## Protein abundance in mitochondria isolated from Saccharomyces cerevisiae, pooled across growth phases (1 to 169 of 4062)

Mitochondria were purified from baker's yeast (strain CEN.PK 113-7D) cultures sampled during fermentative growth on glucose, at the diauxic shift, and during respiratory growth. The isolates were then combined into one reference pool. Protein amounts were estimated by intensity-based absolute quantification, calibrated against a spiked-in mixture of human standard proteins of known amounts.

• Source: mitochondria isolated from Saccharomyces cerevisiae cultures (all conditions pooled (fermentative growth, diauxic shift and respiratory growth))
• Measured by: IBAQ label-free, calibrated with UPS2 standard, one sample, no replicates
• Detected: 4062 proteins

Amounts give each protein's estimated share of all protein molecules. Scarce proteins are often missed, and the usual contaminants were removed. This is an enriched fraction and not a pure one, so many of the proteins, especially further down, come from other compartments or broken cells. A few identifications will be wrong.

Non-selective voltage-gated ion channel 1 (POR1) [P04840]: 31000 ppm, known location: mitochondrion; ADP,ATP carrier protein 2 (PET9) [P18239]: 27000 ppm, known location: mitochondrion; ATP synthase subunit beta, mitochondrial (ATP2) [P00830]: 14000 ppm, known location: mitochondrion; 10 kDa heat shock protein, mitochondrial (HSP10) [P38910]: 13000 ppm, known location: mitochondrion; ATP synthase subunit alpha, mitochondrial (ATP1) [P07251]: 13000 ppm, known location: mitochondrion; Import motor subunit, mitochondrial (SSC1) [P0CS90]: 13000 ppm, known location: mitochondrion; Heat shock protein 60, mitochondrial (HSP60) [P19882]: 12000 ppm, known location: mitochondrion; Cytochrome c oxidase subunit 9, mitochondrial (COX9) [P07255]: 12000 ppm, known location: mitochondrion; Elongation factor 1-alpha (TEF1) [P02994]: 10000 ppm, known location: cytoplasm and cytoskeleton; Ketol-acid reductoisomerase, mitochondrial (ILV5) [P06168]: 9700 ppm, known location: mitochondrion; Phosphoglycerate kinase (PGK1) [P00560]: 8200 ppm, known location: cytoplasm and mitochondrion; Aconitate hydratase, mitochondrial (ACO1) [P19414]: 8200 ppm, known location: mitochondrion and cytoplasm; Cytochrome b-c1 complex subunit 2, mitochondrial (QCR2) [P07257]: 7900 ppm, known location: mitochondrion; ATP synthase subunit epsilon, mitochondrial (ATP15) [P21306]: 7900 ppm, known location: mitochondrion; Protein MMF1, mitochondrial (MMF1) [P40185]: 7800 ppm, known location: mitochondrion; Potassium-activated aldehyde dehydrogenase, mitochondrial (ALD4) [P46367]: 7700 ppm, known location: mitochondrion; Citrate synthase, mitochondrial (CIT1) [P00890]: 7700 ppm, known location: mitochondrion; Isocitrate dehydrogenase [NAD] subunit 2, mitochondrial (IDH2) [P28241]: 7500 ppm, known location: mitochondrion; Histone H2B.2 (HTB2) [P02294]: 7300 ppm, known location: nucleus and chromosome; Cytochrome b-c1 complex subunit 7, mitochondrial (QCR7) [P00128]: 7200 ppm, known location: mitochondrion; Acetyl-CoA hydrolase (ACH1) [P32316]: 6600 ppm, known location: cytoplasm; Alcohol dehydrogenase 3, mitochondrial (ADH3) [P07246]: 6600 ppm, known location: mitochondrion; Glyceraldehyde-3-phosphate dehydrogenase 3 (TDH3) [P00359]: 6200 ppm, known location: cytoplasm and mitochondrion; ATP synthase subunit f, mitochondrial (ATP17) [Q06405]: 6100 ppm, known location: mitochondrion; Isocitrate dehydrogenase [NAD] subunit 1, mitochondrial (IDH1) [P28834]: 6000 ppm, known location: mitochondrion; Mitochondrial phosphate carrier protein (MIR1) [P23641]: 5800 ppm, known location: mitochondrion; Glyceraldehyde-3-phosphate dehydrogenase 2 (TDH2) [P00358]: 5800 ppm, known location: cytoplasm; Mitochondrial outer membrane protein OM45 (OM45) [P16547]: 5700 ppm, known location: mitochondrion; Histone H4 (HHF1) [P02309]: 5700 ppm, known location: nucleus and chromosome; Cytochrome c oxidase subunit 2 (COX2) [P00410]: 5400 ppm, known location: mitochondrion.
Cytochrome c isoform 1 (CYC1) [P00044]: 5300 ppm, known location: mitochondrion; Cytochrome b-c1 complex subunit 1, mitochondrial (COR1) [P07256]: 5200 ppm, known location: mitochondrion; Cytochrome b-c1 complex subunit 10, mitochondrial (QCR10) [P37299]: 5200 ppm, known location: mitochondrion; Sphingolipid long chain base-responsive protein PIL1 (PIL1) [P53252]: 5100 ppm, known location: lipid droplet; Acetolactate synthase small subunit, mitochondrial (ILV6) [P25605]: 4900 ppm, known location: mitochondrion; Single-stranded DNA-binding protein RIM1, mitochondrial (RIM1) [P32445]: 4700 ppm, known location: mitochondrion; ATP synthase subunit 5, mitochondrial (ATP5) [P09457]: 4600 ppm, known location: mitochondrion; Mitochondrial import inner membrane translocase subunit TIM9 (TIM9) [O74700]: 4500 ppm, known location: mitochondrion; Cytochrome c oxidase subunit 6, mitochondrial (COX6) [P00427]: 4500 ppm, known location: mitochondrion; ATP synthase subunit 4, mitochondrial (ATP4) [P05626]: 4400 ppm, known location: mitochondrion; Enolase 2 (ENO2) [P00925]: 4300 ppm, known location: cytoplasm; Cytochrome b-c1 complex subunit 9, mitochondrial (QCR9) [P22289]: 4300 ppm, known location: mitochondrion; F(1)-ATPase inhibitor IF(1), mitochondrial (INH1) [P01097]: 4200 ppm, known location: mitochondrion; ATP synthase subunit g, mitochondrial (ATP20) [Q12233]: 4200 ppm, known location: mitochondrion; Malate dehydrogenase, mitochondrial (MDH1) [P17505]: 4200 ppm, known location: mitochondrion; Ubiquitin-ribosomal protein eL40B fusion protein (RPL40B) [P0CH09]: 4000 ppm, known location: cytoplasm and nucleus; Pyruvate kinase 1 (CDC19) [P00549]: 4000 ppm; Dihydrolipoyl dehydrogenase, mitochondrial (LPD1) [P09624]: 4000 ppm, known location: mitochondrion; Succinate dehydrogenase [ubiquinone] flavoprotein subunit, mitochondrial (SDH1) [Q00711]: 3900 ppm, known location: mitochondrion; Cytochrome c1, heme protein, mitochondrial (CYT1) [P07143]: 3900 ppm, known location: mitochondrion; Fumarate hydratase, mitochondrial (FUM1) [P08417]: 3900 ppm, known location: mitochondrion and cytoplasm; SRP-independent targeting protein 3 (PHO88) [P38264]: 3900 ppm, known location: endoplasmic reticulum and mitochondrion; Alcohol dehydrogenase 1 (ADH1) [P00330]: 3800 ppm, known location: cytoplasm; Heat shock protein SSC3, mitochondrial (ECM10) [P39987]: 3800 ppm, known location: mitochondrion; Superoxide dismutase [Cu-Zn] (SOD1) [P00445]: 3800 ppm, known location: cytoplasm and mitochondrion; Acetolactate synthase catalytic subunit, mitochondrial (ILV2) [P07342]: 3700 ppm, known location: mitochondrion; Ubiquitin-ribosomal protein eS31 fusion protein (RPS31) [P05759]: 3700 ppm, known location: cytoplasm and nucleus; ATP synthase subunit gamma, mitochondrial (ATP3) [P38077]: 3700 ppm, known location: mitochondrion; Glyceraldehyde-3-phosphate dehydrogenase 1 (TDH1) [P00360]: 3600 ppm, known location: cytoplasm; Peptidyl-prolyl cis-trans isomerase C, mitochondrial (CPR3) [P25719]: 3600 ppm, known location: mitochondrion.
Ribosome-associated molecular chaperone SSB1 (SSB1) [P11484]: 3600 ppm, known location: cytoplasm; Ribosome-associated molecular chaperone SSB2 (SSB2) [P40150]: 3500 ppm, known location: cytoplasm; 2-isopropylmalate synthase (LEU4) [P06208]: 3500 ppm, known location: cytoplasm and mitochondrion; ATP synthase subunit d, mitochondrial (ATP7) [P30902]: 3400 ppm, known location: mitochondrion; Actin (ACT1) [P60010]: 3400 ppm, known location: cytoplasm and cytoskeleton; Non-classical export protein 2 (NCE102) [Q12207]: 3400 ppm, known location: cell membrane; Branched-chain-amino-acid aminotransferase, mitochondrial (BAT1) [P38891]: 3300 ppm, known location: mitochondrion; Citrate/oxoglutarate carrier protein (YHM2) [Q04013]: 3200 ppm, known location: mitochondrion; Cytochrome c oxidase subunit 5A, mitochondrial (COX5A) [P00424]: 3200 ppm, known location: mitochondrion; ADP,ATP carrier protein 1 (AAC1) [P04710]: 3100 ppm, known location: mitochondrion; Succinate dehydrogenase [ubiquinone] iron-sulfur subunit, mitochondrial (SDH2) [P21801]: 3100 ppm, known location: mitochondrion; Homoisocitrate dehydrogenase, mitochondrial (LYS12) [P40495]: 3100 ppm, known location: mitochondrion; Alcohol dehydrogenase 2 (ADH2) [P00331]: 2900 ppm, known location: cytoplasm; High-affinity hexose transporter HXT7 (HXT7) [P39004]: 2900 ppm, known location: membrane; External NADH-ubiquinone oxidoreductase 1, mitochondrial (NDE1) [P40215]: 2900 ppm, known location: mitochondrion; Succinate/fumarate mitochondrial transporter (SFC1) [P33303]: 2800 ppm, known location: mitochondrion; Cytochrome c oxidase subunit 4, mitochondrial (COX4) [P04037]: 2800 ppm, known location: mitochondrion; Enolase 1 (ENO1) [P00924]: 2700 ppm, known location: cytoplasm; Mitochondrial carnitine carrier (CRC1) [Q12289]: 2700 ppm, known location: mitochondrion; Small ribosomal subunit protein eS19A (RPS19A) [P07280]: 2700 ppm, known location: cytoplasm; High-affinity hexose transporter HXT6 (HXT6) [P39003]: 2600 ppm, known location: membrane; Cytochrome c oxidase subunit 13, mitochondrial (COX13) [P32799]: 2600 ppm, known location: mitochondrion; Isocitrate dehydrogenase [NADP], mitochondrial (IDP1) [P21954]: 2600 ppm, known location: mitochondrion; Sphingolipid long chain base-responsive protein LSP1 (LSP1) [Q12230]: 2500 ppm, known location: cytoplasm and cell cortex; Histone H2A.1 (HTA1) [P04911]: 2500 ppm, known location: nucleus and chromosome; Large ribosomal subunit protein uL24B (RPL26B) [P53221]: 2500 ppm, known location: cytoplasm; Large ribosomal subunit protein uL30A (RPL7A) [P05737]: 2500 ppm, known location: cytoplasm; Flavohemoprotein (YHB1) [P39676]: 2500 ppm, known location: cytoplasm; Superoxide dismutase [Mn], mitochondrial (SOD2) [P00447]: 2500 ppm, known location: mitochondrion; Arginine biosynthesis bifunctional protein ArgJ, mitochondrial (ARG7) [Q04728]: 2400 ppm, known location: mitochondrion.
Large ribosomal subunit protein uL24A (RPL26A) [P05743]: 2400 ppm, known location: cytoplasm; Elongation factor Tu, mitochondrial (TUF1) [P02992]: 2400 ppm, known location: mitochondrion; Small ribosomal subunit protein uS13B (RPS18B) [P0CX56]: 2400 ppm, known location: cytoplasm; Heat shock protein SSA2 (SSA2) [P10592]: 2400 ppm, known location: cytoplasm and secreted; Dihydroxy-acid dehydratase, mitochondrial (ILV3) [P39522]: 2400 ppm, known location: mitochondrion; Large ribosomal subunit protein eL36B (RPL36B) [O14455]: 2400 ppm, known location: cytoplasm; Large ribosomal subunit protein eL21A (RPL21A) [Q02753]: 2300 ppm, known location: cytoplasm; Large ribosomal subunit protein eL21B (RPL21B) [Q12672]: 2300 ppm, known location: cytoplasm; Small ribosomal subunit protein uS11B (RPS14B) [P39516]: 2300 ppm, known location: cytoplasm and nucleus; Small ribosomal subunit protein eS27A (RPS27A) [P35997]: 2300 ppm, known location: cytoplasm; Protein MRH1 (MRH1) [Q12117]: 2300 ppm, known location: cell membrane and mitochondrion; Probable 2-methylcitrate dehydratase (PDH1) [Q12428]: 2300 ppm; Large ribosomal subunit protein eL8B (RPL8B) [P29453]: 2300 ppm, known location: cytoplasm; Heat shock protein SSA1 (SSA1) [P10591]: 2300 ppm, known location: cytoplasm and secreted; Cytochrome c oxidase subunit 12, mitochondrial (COX12) [Q01519]: 2200 ppm, known location: mitochondrion; Small ribosomal subunit protein uS10 (RPS20) [P38701]: 2200 ppm, known location: cytoplasm; Pyruvate dehydrogenase E1 component subunit beta, mitochondrial (PDB1) [P32473]: 2200 ppm, known location: mitochondrion; Prohibitin-1 (PHB1) [P40961]: 2100 ppm, known location: mitochondrion; Protein disulfide-isomerase (PDI1) [P17967]: 2100 ppm, known location: endoplasmic reticulum; Pyruvate dehydrogenase E1 component subunit alpha, mitochondrial (PDA1) [P16387]: 2100 ppm, known location: mitochondrion; Phosphoglycerate mutase 1 (GPM1) [P00950]: 2100 ppm, known location: cytoplasm and mitochondrion; Eukaryotic translation initiation factor 5A-1 (HYP2) [P23301]: 2100 ppm, known location: cytoplasm; Succinate--CoA ligase [ADP-forming] subunit alpha, mitochondrial (LSC1) [P53598]: 2100 ppm, known location: mitochondrion; Large ribosomal subunit protein uL10 (RPP0) [P05317]: 2100 ppm, known location: cytoplasm; Protein YOP1 (YOP1) [Q12402]: 2100 ppm, known location: endoplasmic reticulum and Golgi; Large ribosomal subunit protein eL36A (RPL36A) [P05745]: 2000 ppm, known location: cytoplasm; Small ribosomal subunit protein uS15 (RPS13) [P05756]: 2000 ppm, known location: cytoplasm; ARS-binding factor 2, mitochondrial (ABF2) [Q02486]: 2000 ppm, known location: mitochondrion and nucleus; Mitochondrial outer membrane protein OM14 (OM14) [P38325]: 2000 ppm, known location: mitochondrion; Large ribosomal subunit protein eL8A (RPL8A) [P17076]: 2000 ppm, known location: cytoplasm.
Protein ARG5,6, mitochondrial (ARG5,6) [Q01217]: 2000 ppm, known location: mitochondrion; Prohibitin-2 (PHB2) [P50085]: 1900 ppm, known location: mitochondrion; Large ribosomal subunit protein uL11A (RPL12A) [P0CX53]: 1900 ppm, known location: cytoplasm; Mitochondrial GTP/GDP carrier protein 1 (GGC1) [P38988]: 1900 ppm, known location: mitochondrion; Large ribosomal subunit protein P2B (RPP2B) [P02400]: 1900 ppm, known location: cytoplasm; Peptidyl-prolyl cis-trans isomerase (CPR1) [P14832]: 1900 ppm, known location: cytoplasm and nucleus; Protein YRO2 (YRO2) [P38079]: 1900 ppm, known location: membrane; Large ribosomal subunit protein uL30B (RPL7B) [Q12213]: 1900 ppm, known location: cytoplasm; Cytochrome b-c1 complex subunit Rieske, mitochondrial (RIP1) [P08067]: 1900 ppm, known location: mitochondrion; 2-oxoglutarate dehydrogenase, mitochondrial (KGD1) [P20967]: 1800 ppm, known location: mitochondrion; Large ribosomal subunit protein uL5A (RPL11A) [P0C0W9]: 1800 ppm, known location: cytoplasm and nucleus; Small ribosomal subunit protein uS19 (RPS15) [Q01855]: 1800 ppm, known location: cytoplasm; Peroxiredoxin PRX1, mitochondrial (PRX1) [P34227]: 1800 ppm, known location: mitochondrion; Large ribosomal subunit protein eL20A (RPL20A) [P0CX23]: 1700 ppm, known location: cytoplasm; Large ribosomal subunit protein eL19A (RPL19A) [P0CX82]: 1700 ppm, known location: cytoplasm; Protein ZEO1 (ZEO1) [Q08245]: 1700 ppm, known location: cell membrane; Succinate--CoA ligase [ADP-forming] subunit beta, mitochondrial (LSC2) [P53312]: 1700 ppm, known location: mitochondrion; Serine hydroxymethyltransferase, mitochondrial (SHM1) [P37292]: 1700 ppm, known location: mitochondrion; Small ribosomal subunit protein eS17A (RPS17A) [P02407]: 1700 ppm, known location: cytoplasm; Large ribosomal subunit protein uL13B (RPL16B) [P26785]: 1700 ppm, known location: cytoplasm; Branched-chain-amino-acid aminotransferase, cytosolic (BAT2) [P47176]: 1700 ppm, known location: cytoplasm; ATP synthase subunit e, mitochondrial (TIM11) [P81449]: 1700 ppm, known location: mitochondrion; Carnitine O-acetyltransferase, mitochondrial (CAT2) [P32796]: 1700 ppm, known location: mitochondrion and peroxisome; Fructose-bisphosphate aldolase (FBA1) [P14540]: 1700 ppm; Large ribosomal subunit protein P2A (RPP2A) [P05319]: 1600 ppm, known location: cytoplasm; Rotenone-insensitive NADH-ubiquinone oxidoreductase, mitochondrial (NDI1) [P32340]: 1600 ppm, known location: mitochondrion; Mitochondrial import inner membrane translocase subunit TIM10 (TIM10) [P87108]: 1600 ppm, known location: mitochondrion; Large ribosomal subunit protein uL23 (RPL25) [P04456]: 1500 ppm, known location: cytoplasm; Small ribosomal subunit protein eS8A (RPS8A) [P0CX39]: 1500 ppm, known location: cytoplasm; GrpE protein homolog, mitochondrial (MGE1) [P38523]: 1500 ppm, known location: mitochondrion.
Mitochondrial import receptor subunit TOM40 (TOM40) [P23644]: 1500 ppm, known location: mitochondrion; Large ribosomal subunit protein eL13B (RPL13B) [P40212]: 1500 ppm, known location: cytoplasm; Mitochondrial import inner membrane translocase subunit TIM13 (TIM13) [P53299]: 1500 ppm, known location: mitochondrion; Large ribosomal subunit protein bL12m (MNP1) [P53163]: 1500 ppm, known location: mitochondrion; Homocitrate dehydratase, mitochondrial (ACO2) [P39533]: 1500 ppm, known location: mitochondrion; Serine hydroxymethyltransferase, cytosolic (SHM2) [P37291]: 1500 ppm, known location: cytoplasm; Small ribosomal subunit protein uS9A (RPS16A) [P0CX51]: 1500 ppm, known location: cytoplasm; 6-phosphogluconate dehydrogenase, decarboxylating 1 (GND1) [P38720]: 1500 ppm, known location: cytoplasm; Glycerol-3-phosphate dehydrogenase, mitochondrial (GUT2) [P32191]: 1500 ppm, known location: mitochondrion; Histone H3 (HHT1) [P61830]: 1500 ppm, known location: nucleus and chromosome; Small ribosomal subunit protein eS21A (RPS21A) [P0C0V8]: 1400 ppm, known location: cytoplasm; Small ribosomal subunit protein eS21B (RPS21B) [Q3E754]: 1400 ppm, known location: cytoplasm; Large ribosomal subunit protein uL22A (RPL17A) [P05740]: 1400 ppm, known location: cytoplasm; Endoplasmic reticulum chaperone BiP (KAR2) [P16474]: 1400 ppm, known location: endoplasmic reticulum; NADH-cytochrome b5 reductase 2 (MCR1) [P36060]: 1400 ppm, known location: mitochondrion; Aldehyde dehydrogenase 5, mitochondrial (ALD5) [P40047]: 1400 ppm, known location: mitochondrion; Large ribosomal subunit protein uL22B (RPL17B) [P46990]: 1400 ppm, known location: cytoplasm; Cytochrome c isoform 2 (CYC7) [P00045]: 1400 ppm, known location: mitochondrion; Succinate dehydrogenase [ubiquinone] cytochrome b subunit, mitochondrial (SDH3) [P33421]: 1400 ppm, known location: mitochondrion.

The outer-membrane porin POR1 and the ADP/ATP carrier PET9 rank highest, followed by ATP synthase subunits, the HSP60/HSP10 chaperonin and the import motor SSC1, consistent with an oxidative-phosphorylation-rich organelle. The isolate is not pure. Glycolytic enzymes (TDH3, PGK1, ENO2, CDC19), histones and the eisosome protein PIL1 are also abundant, so non-mitochondrial proteins in this list largely reflect carry-over. They should not be read as evidence of mitochondrial localization. Values are each protein's share of the total estimated molar protein amount, not absolute amounts.